Title: TATA-box binding protein associated factor 6 (TAF6), Chlorocebus sabaeus

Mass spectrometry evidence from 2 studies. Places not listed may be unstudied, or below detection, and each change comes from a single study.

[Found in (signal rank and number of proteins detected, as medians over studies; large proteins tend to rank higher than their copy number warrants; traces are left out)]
Vero E6 cells | rank 3700 of 6100 (1 study)
Vero E6 cells (Chlorocebus sabaeus with Severe acute respiratory syndrome coronavirus 2) | rank 3800 of 6100 (1 study)
COS-7 cells | rank 5200 of 7900 (1 study)